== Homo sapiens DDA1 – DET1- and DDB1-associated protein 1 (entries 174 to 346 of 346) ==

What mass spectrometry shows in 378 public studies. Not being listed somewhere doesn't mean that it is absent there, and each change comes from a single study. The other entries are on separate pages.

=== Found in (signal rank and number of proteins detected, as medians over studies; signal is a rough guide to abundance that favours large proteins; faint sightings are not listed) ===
astrocytes (Homo sapiens with Human immunodeficiency virus 1 with Severe acute respiratory syndrome coronavirus 2) | rank 3900 of 5600 (1 study)
medulloblastoma | rank 4400 of 7200 (1 study)
HFFF-TERT fibroblasts (Homo sapiens with Human betaherpesvirus 5) | rank 4600 of 7800 (1 study)
A-498 cells | rank 4500 of 7400 (1 study)
lung adenocarcinoma cells | rank 4400 of 7100 (2 studies, 3100 to 5700)
cancer-associated fibroblasts | rank 4200 of 6400 (1 study)
colorectal tumor | rank 5200 of 10000 (1 study)
fibroblasts (Homo sapiens with human cytomegalovirus) | rank 4300 of 6600 (1 study)
N/TERT-1 keratinocytes | rank 4300 of 6900 (1 study)
KG-1 cells | rank 4100 of 6000 (1 study)
PL-21 cells | rank 4000 of 5700 (1 study)
cultured breast cell line | rank 4400 of 6900 (1 study)
OCI-AML3 cells | rank 4100 of 6000 (1 study)
NCI-H1568 cells | rank 4500 of 7200 (1 study)
Caco-2 cells | rank 4600 of 7400 (1 study)
NCI-H2030 cells | rank 4700 of 7900 (1 study)
MRC-5 cells (Homo sapiens with Simian adenovirus Y25 with Severe acute respiratory syndrome coronavirus 2) | rank 4100 of 5900 (1 study)
GP2d cells | rank 4400 of 6700 (1 study)
NCI-H660 cells | rank 5200 of 9500 (1 study)
1BR3-hTERT cells | rank 4600 of 7400 (1 study)
Calu-3 cells (Homo sapiens with Severe acute respiratory syndrome coronavirus 2) | rank 4700 of 7400 (2 studies, 4600 to 4700)
MCF10A cells | rank 4600 of 7200 (3 studies, 4100 to 4700)
liver sinusoidal endothelial cells | rank 4500 of 6800 (1 study)
KM12 cells | rank 4500 of 6700 (1 study)
HMC3 cells | rank 4900 of 8100 (2 studies, 4400 to 5300)
WM239A cells | rank 4600 of 7200 (1 study)
induced pluripotent stem cells | rank 4800 of 7900 (9 studies, middle half 3900 to 4900)
IMR-90 cells | rank 5000 of 8500 (1 study)
LM2 cells | rank 4700 of 7400 (1 study)
ARPE-19 cells | rank 5000 of 8300 (1 study)
Caco-2 cells (Homo sapiens with Severe acute respiratory syndrome coronavirus 2) | rank 4700 of 7400 (1 study)
MV4-11 cells | rank 4600 of 7000 (4 studies, 2400 to 6200)
NALM-6 cells | rank 5000 of 8100 (1 study)
embryoid bodies | rank 4700 of 7200 (1 study)
A549-hACE2 cells | rank 4600 of 6700 (1 study)
prostate cancer cells | rank 5500 of 9600 (1 study)
DLD-1 cells | rank 5400 of 9300 (2 studies, 5300 to 5400)
microglia | rank 4700 of 7200 (1 study)
LS180 cells | rank 5800 of 11000 (1 study)
SU.86.86 cells | rank 5000 of 7900 (1 study)
A549-hACE2 cells (Homo sapiens with Severe acute respiratory syndrome coronavirus 2) | rank 4600 of 6700 (1 study)
breast tumor | rank 4700 of 6700 (1 study)
1321N1 cells | rank 5900 of 11000 (1 study)
OCI-Ly1 cells | rank 5100 of 7900 (1 study)
SK-MEL-28 cells | rank 6000 of 11000 (1 study)
colon organoids | rank 5000 of 7500 (1 study)
induced neurons | rank 5100 of 7600 (3 studies, 4200 to 5800)
JJN-3 cells | rank 5400 of 8400 (1 study)
cholangiocytes | rank 5100 of 7500 (1 study)
LNCaP cells | rank 5200 of 7700 (2 studies, 4300 to 6200)
KBM-7 cells | rank 5200 of 7500 (1 study)
HT-29 cells | rank 5700 of 9100 (3 studies, 2600 to 5800)
cardiac endothelial cells | rank 5600 of 8400 (1 study)
ovarian tumor | rank 5800 of 8900 (1 study)
aortic endothelial cells | rank 5900 of 8600 (1 study)

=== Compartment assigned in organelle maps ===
nucleus | NCI-H1568 cells, NCI-H1975 cells, NCI-H2009 cells, NCI-H727 cells
nucleosol | HCC827 cells, MCF7 cells, NCI-H322 cells
cytosol | HEK293 cells, CFBE41o- cells

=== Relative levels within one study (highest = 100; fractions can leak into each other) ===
G-361 cells 100, SK-MEL-1 cells 92, SK-MEL-3 cells 75, A375 cells 68, down to RPMI-7951 cells 46
Huh7 cells 100, HepG2 cells 81, PH5CH hepatocytes 79, HuH-6 cells 61, down to PLC/PRF/5 cells 23
SK-MEL-147 cells 100, A431 cells 97, LPS141 cells 97, Jurkat cells 92, down to NCI-H2030 cells 44
MIA PaCa-2 cells 100, HPAC cells 63, SW1990 cells 62, PANC-1 cells 38, down to Panc 10.05 cells 21
Huh7 cells 100, HepG2 cells 81, PH5CH cells 78, PH5CH-LTm cells 69, down to PLC/PRF/5 cells 23

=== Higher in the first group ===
HIV-1 and SARS-CoV-2 co-infection vs mock [primary human brain astrocytes cultured from healthy cortical tissue]: 1.4-fold (n=3)
EBV infection (2 days) vs uninfected [primary B cells isolated from human peripheral blood and cultured]: 1.3-fold (n=3)
EBV infection (4 days) vs uninfected [primary B cells isolated from human peripheral blood and cultured]: 1.3-fold (n=3)
heat shock vs control [crude chromatin fraction of human HEK293 cells]: 3-fold (n=3)
heat shock followed by recovery vs control [crude chromatin fraction of human HEK293 cells]: 2.4-fold (n=3)
AAV5 triple transfection (72 h) vs mock transfection [human FreeStyle 293-F (HEK293) suspension cells]: 3.1-fold (n=3)
MLN4924 vs DMSO in complete medium [human HEK293T cells]: 1.8-fold (n=4)
MLN4924 vs DMSO in cysteine-free medium [human HEK293T cells]: 2.3-fold (n=4)
HCMV infection (48 h) vs mock, in wild-type cells [human HFF-1 foreskin fibroblasts]: 2-fold (n=4)
HCMV infection (72 h) vs mock, in wild-type cells [human HFF-1 foreskin fibroblasts]: 2.4-fold (n=4)
MG132 (from 2 h after infection) vs no MG132, in vaccinia virus infection at 12 h [human HFFF-TERT fibroblasts]: 2-fold (n=3)
Inflachromene (5 days) vs untreated [proliferative early-passage human IMR90 lung fibroblasts]: 2.2-fold (n=3)
8 uM Bortezomib (4 h) vs untreated, proliferative cells [human IMR90 lung fibroblasts]: 1.5-fold (n=4)
8 uM Bortezomib (4 h) vs untreated, senescent cells [human IMR90 lung fibroblasts]: 1.5-fold (n=4)
day 4 vs day 0 of neuronal differentiation [H9 human embryonic stem cells differentiating into induced neurons by NGN2 induction]: 1.5-fold (n=2)
day 6 vs day 0 of neuronal differentiation [H9 human embryonic stem cells differentiating into induced neurons by NGN2 induction]: 1.7-fold (n=2)
day 8 vs day 0 of neuronal differentiation [H9 human embryonic stem cells differentiating into induced neurons by NGN2 induction]: 1.8-fold (n=2)
day 10 vs day 0 of neuronal differentiation [H9 human embryonic stem cells differentiating into induced neurons by NGN2 induction]: 1.7-fold (n=2)
day 12 vs day 0 of neuronal differentiation [H9 human embryonic stem cells differentiating into induced neurons by NGN2 induction]: 1.7-fold (n=2)
day 10 of neuronal differentiation vs undifferentiated iPSCs [human KOLF2.1J iPSCs differentiated into neurons in culture]: 2.4-fold (n=5)
day 21 of neuronal differentiation vs undifferentiated iPSCs [human KOLF2.1J iPSCs differentiated into neurons in culture]: 2.2-fold (n=5)
HSV-1 (MOI 1, 5 days) vs mock infection [human iPSC-derived (KOLF2.1J) neurons differentiated for 21 days]: 2.4-fold (n=3)
chronic BRAF-inhibitor resistant vs parental, both DMSO-treated [human K029A melanoma cells]: 1.6-fold (n=3)
imatinib-resistant ImR vs parental K562, both drug-free [human K562 chronic myeloid leukemia cells and their imatinib-resistant derivative ImR]: 2.6-fold (n=4)
PC3 prostate cancer cells vs benign RWPE-1 cells, both in MEM [human PC3 prostate cancer cells vs human RWPE-1 benign prostate epithelial cells]: 2.1-fold (n=3)
differentiated vs undifferentiated, wild type [human SH-SY5Y neuroblastoma cells]: 1.6-fold (n=3)
MPP8 knockout vs non-targeting control [human SK-N-BE2 neuroblastoma cells expressing Cas9]: 1.6-fold (n=3)
Semliki Forest virus infection vs mock [human THP-1 cells]: 2-fold (n=4)
reconditioning with whole blood vs decellularized [tissue-engineered human veins]: 1.5-fold (n=15)
TA shRNA knockdown vs wild type (10 days) [human WaGa Merkel cell carcinoma cells]: 1.6-fold (n=3)

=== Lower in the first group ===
6 Gy irradiation (48 h) vs untreated, in PBRM1 knockout cells [human 1BR3-hTERT immortalized fibroblasts]: 1.6-fold (n=2)
CR-1-31-B (10 nM, 36 h) vs DMSO [BRAF-inhibitor-resistant human A375R melanoma cells selected with PLX4032]: 1.9-fold (n=4)
SARS-CoV-2 infection (24 h) vs uninfected [human A549-ACE2 cells]: 1.4-fold (n=2)
covalent PIN1 inhibitor CL41 vs DMSO [cultured human cells]: 1.4-fold (n=2)
HSV-1 infection 36 h vs 0 h [human gingival fibroblasts cultured in vitro]: 1.8-fold (n=3)
HSV-1 infection 48 h vs 0 h [human gingival fibroblasts cultured in vitro]: 1.7-fold (n=3)
gefitinib-resistant HCC827/GR vs parental HCC827 [human HCC827 lung adenocarcinoma cells]: 1.6-fold (n=3)
BI03058451 (1 µM, 24 h) vs DMSO [human HEK293 cells]: 1.7-fold (n=3)
cycloheximide (100 µg/ml, 24 h) vs DMSO [human HEK293 cells]: 1.7-fold (n=3)
CC-885 (1 µM, 24 h) vs DMSO [human HEK293 cells]: 1.5-fold (n=3)
cPDS vs untreated [human HEK293T cells]: 1.6-fold (n=5)
narciclasine (24 h) vs DMSO [human HMC3 microglial cells]: 2.1-fold (n=3)
Torin2 (24 h) vs DMSO [human HMC3 microglial cells]: 2.1-fold (n=3)
day 60 vs day 5 of maturation, cTnC D65A mutant [human iPSC-derived cardiomyocytes]: 11-fold (n=3)
day 17 of differentiation vs day 0 [human induced pluripotent stem cells differentiated into keratinocytes in culture]: 1.7-fold (n=5)
day 13 of differentiation vs day 0 iPSCs [human Ff-I01 iPSCs differentiated into hepatocyte-like cells in 2D culture]: 1.6-fold (n=3)
day 17 of differentiation vs day 0 iPSCs [human Ff-I01 iPSCs differentiated into hepatocyte-like cells in 2D culture]: 2.3-fold (n=2)
apical-out suspension culture vs Matrigel culture, both in differentiation medium for 6 days [human jejunal enteroids derived from adult stem cells]: 1.9-fold (n=4)
LIN28A overexpression vs empty vector [human K562 cells stably transduced with a lentiviral vector]: 1.5-fold (n=3)
palbociclib (7 days) vs DMSO, in serum-containing medium [human MDA-MB-231 breast cancer cells]: 1.5-fold (n=2)
palbociclib (7 days) vs DMSO, serum-free medium for the last 24 h [human MDA-MB-231 breast cancer cells]: 1.4-fold (n=3)
hydroxychloroquine vs water control [human MIA PaCa-2 pancreatic cancer cells]: quantified only in control (n=3)
vvDD-IL2 vaccinia virus infection vs mock [human PANC-1 pancreatic carcinoma cells]: 1.4-fold (n=4)
RMC-7977 (168 h) vs DMSO [human PANC-1 pancreatic cancer cells]: 1.9-fold (n=3)
day 59 duct-like organoids vs day 13 pancreatic progenitors [pancreatic cells differentiated in vitro from human embryonic stem cell line HUES8]: 1.3-fold (n=3)
day 18 vs day 0 of neuronal induction, 2D culture [human ReNcell neural stem cells differentiated into neurons]: 1.5-fold (n=2)
day 18 vs day 0 of neuronal induction, 3D culture [human ReNcell neural stem cells differentiated into neurons]: 1.4-fold (n=2)
DOT1L inhibitor plus EZH2 inhibitor vs DMSO [human SU-DHL-6 diffuse large B cell lymphoma cells]: 1.8-fold (n=4)
MVA infection (12 h) vs mock-infected (12 h) [PMA-differentiated human THP-1 macrophages]: 1.9-fold (n=2)
MVA infection with cytosine arabinoside (12 h) vs mock-infected (12 h) [PMA-differentiated human THP-1 macrophages]: 1.9-fold (n=2)
DON vs untreated [human U937 promonocytic cells]: 1.4-fold (n=3)
DON plus prostratin vs untreated [human U937 promonocytic cells]: 1.4-fold (n=3)

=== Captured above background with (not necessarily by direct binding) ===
3xFLAG-AMBRA1 pull-down vs 3xFLAG alone [anti-FLAG pull-downs from human BT-12 atypical teratoid rhabdoid tumor cells]: quantified only in BT12 AMBRA1 (n=5)
3xFLAG-AMBRA1 pull-down vs 3xFLAG alone, both with pevonedistat [anti-FLAG pull-downs from human BT-12 atypical teratoid rhabdoid tumor cells]: 81-fold (n=5)
3xFLAG-AMBRA1 pull-down vs 3xFLAG alone [anti-FLAG pull-downs from human BT-16 atypical teratoid rhabdoid tumor cells]: quantified only in BT16 AMBRA1 (n=5)
3xFLAG-AMBRA1 pull-down vs 3xFLAG alone, both with pevonedistat [anti-FLAG pull-downs from human BT-16 atypical teratoid rhabdoid tumor cells]: 110-fold (n=5)
3xFLAG-AMBRA1 pull-down vs 3xFLAG alone, both with pevonedistat [anti-FLAG pull-downs from human CHLA-06 atypical teratoid rhabdoid tumor cells]: 120-fold (n=5)
3xFLAG-AMBRA1 pull-down vs 3xFLAG alone [anti-FLAG pull-downs from human CHLA-266 atypical teratoid rhabdoid tumor cells]: quantified only in CHLA266 AMBRA1 (n=5)
3xFLAG-AMBRA1 pull-down vs 3xFLAG alone, both with pevonedistat [anti-FLAG pull-downs from human CHLA-266 atypical teratoid rhabdoid tumor cells]: 170-fold (n=5)
TCL1A antibody pull-down vs IgG isotype control [immunoprecipitates from human chronic lymphocytic leukemia cells vs immunoprecipitates from human B-cell lysates]: quantified only in CLL TCL1A IP (n=3)
PPAT antibody vs IgG control [PPAT co-immunoprecipitations from human MTHFD1 K56R cells vs IgG co-immunoprecipitations from human MTHFD1 K56R cells]: quantified only in PPAT IP, NUDT5 WT (n=3)
CSA-mClover pull-down vs untagged parental cell pull-down, untreated cells [GFP-Trap pull-downs from chromatin-enriched extracts of human HCT116 cells]: 24-fold (n=2)
INTS13 C-terminal deletion pull-down vs GFP control, normal growth [tandem affinity purifications from human HEK Flp-In cells]: quantified only in INTS13 normal (n=4)
YAP1 antibody IP in parental cells vs YAP1 antibody IP in YAP1 knockout cells [endogenous immunopurifications from human HEK293A cells]: quantified only in YAP1 IP (n=3)
H1.2 pull-down vs empty beads [Strep-Tactin pull-downs from human HEK293T cell lysate]: 46-fold (n=3)
ubiquitin pull-down vs empty beads [Strep-Tactin pull-downs from human HEK293T cell lysate]: 3.1-fold (n=3)
H1.2 pull-down vs beads only [Strep-tag pull-downs from human HEK293T cell lysate with recombinant H1.2 bait vs Strep-tag pull-downs from human HEK293T cell lysate with no bait protein]: 11-fold (n=3)
GFP-TRIB3 pull-down vs GFP alone [anti-GFP pull-downs from human HEK293T cells transiently expressing GFP-fusion proteins]: 11-fold (n=3)
GFP-TRIB3 N-terminal deletion pull-down vs GFP alone [anti-GFP pull-downs from human HEK293T cells transiently expressing GFP-fusion proteins]: 7-fold (n=3)
GFP-TRIB2 pull-down vs GFP alone [anti-GFP pull-downs from human HEK293T cells transiently expressing GFP-fusion proteins]: 84-fold (n=3)
CEP70 CC1-2 fragment pull-down vs RAF1 control pull-down [anti-FLAG pull-downs from human HEK293T cells transfected with N-terminal Strep-Flag-tagged constructs]: quantified only in CEP70 CC1-2 (n=6)
anti-DCAF1 pull-down vs IgG pull-down, VPR08 (150)-treated cells [immunoprecipitates from human JJN3 myeloma cells]: quantified only in DCAF1 VPR08 150 (n=3)
anti-DCAF1 pull-down vs IgG pull-down, VPR08 (300)-treated cells [immunoprecipitates from human JJN3 myeloma cells]: quantified only in DCAF1 VPR08 300 (n=3)
ERα-Flag BAR without doxycycline vs with doxycycline (ERα-Flag silenced) [anti-Flag BAR pull-downs from human MCF7-Tet-Off cells with inducible ERα-Flag]: 4.4-fold (n=3)
673A-MA probe pull-down vs DMSO no-probe control [streptavidin pull-downs from human cells with doxycycline-induced NRAS Q61R expression after 14 days of senescence induction]: quantified only in 673A-MA probe (n=4)
V5-CT45 pull-down vs V5 alone [anti-V5 pull-downs from human OVCAR5 ovarian cancer cells]: quantified only in OVCAR5 V5-CT45 (n=3)
FLAG-MRG15 wild type pull-down vs empty vector, 1 h after UV [anti-FLAG pull-downs from human U2OS cells overexpressing N-terminally FLAG-tagged constructs]: quantified only in WT UV (n=2)

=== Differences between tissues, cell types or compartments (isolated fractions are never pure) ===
nuclear fraction vs cytoplasmic fraction [Homo sapiens HEK293F cells]: 3.7-fold higher (n=4)
nucleus vs cytosol [human neural stem cells]: 1.7-fold lower (n=4)

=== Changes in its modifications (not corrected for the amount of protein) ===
S33 phosphorylation (Q9BW61): 30 min anti-IgM stimulation vs unstimulated, both with DMSO solvent [human BL-2 Burkitt lymphoma cells]: 1.6-fold higher (n=2)
S33 phosphorylation (Q9BW61): 10% serum (10 min) vs untreated [human HaCaT cells]: 14-fold higher (n=4)
S33 phosphorylation (Q9BW61): Salmonella infection (30 min) vs uninfected [human HCT116 cells]: 2.7-fold higher (n=3)
S33 phosphorylation (Q9BW61): Salmonella infection for 2 h vs 30 min [human HCT116 cells]: 2-fold lower (n=3)
S33 phosphorylation (Q9BW61): glucagon vs vehicle [human hepatocellular carcinoma cells, phosphopeptide-enriched]: 9.4-fold higher (n=4)
S33 phosphorylation (Q9BW61): z-VAD-FMK added to carfilzomib vs carfilzomib alone [human MM.1S multiple myeloma cells]: 2.2-fold higher (n=3)
S33 phosphorylation (Q9BW61): USP7 inhibitor (2 h) vs untreated [human retinal pigment epithelial cells]: 1.3-fold lower (n=3)
S33 phosphorylation (Q9BW61): USP7 inhibitor (4 h) vs untreated [human retinal pigment epithelial cells]: 1.3-fold lower (n=2)
S33 phosphorylation (Q9BW61): okadaic acid vs untreated [human retinal pigment epithelial cells]: 1.4-fold lower (n=3)
S95 phosphorylation (Q9BW61): activation for 15 min vs unstimulated [human Jurkat T cells]: 3.5-fold higher (n=3)
S95 phosphorylation (Q9BW61): activation for 6 h vs unstimulated [human Jurkat T cells]: 3.2-fold higher (n=3)
S95 phosphorylation (Q9BW61): activation for 18 h vs unstimulated [human Jurkat T cells]: 2.5-fold higher (n=3)
S95 phosphorylation (Q9BW61): DYRK1A(WT)-SFB overexpression vs parental [human RPE-1 retinal pigment epithelial cells]: 1.5-fold higher (n=4)
S95 phosphorylation (Q9BW61): kinase-dead DYRK1A(K188R)-SFB vs wild-type DYRK1A-SFB overexpression [human RPE-1 retinal pigment epithelial cells]: 1.6-fold lower (n=4)
S95 phosphorylation (Q9BW61): SCF (30 min) vs untreated [human skin-derived mast cells cultured from skin]: 1.7-fold lower (n=3)
S95 phosphorylation (Q9BW61): SCF (30 min) vs untreated [human skin-derived mast cells cultured from foreskin tissue]: 1.7-fold lower (n=3)
S95 phosphorylation (Q9BW61): 4 days vs 0 min of differentiation [human pluripotent stem cells differentiating into cerebral organoids]: 1.5-fold higher (n=4)
S95 phosphorylation (Q9BW61): 8 days vs 0 min of differentiation [human pluripotent stem cells differentiating into cerebral organoids]: 1.5-fold higher (n=4)
S95 phosphorylation (Q9BW61): SP600125 (10 µM, 48 h) vs DMSO [human U2OS cells]: 1.7-fold lower (n=3)
Y35 phosphorylation (Q9BW61): 10% serum (10 min) vs untreated [human cardiac myocytes (HCM) in culture]: 2.4-fold higher (n=4)
Y35 phosphorylation (Q9BW61): 10% serum (10 min) vs untreated [human DLD-1 cells]: 4.6-fold higher (n=4)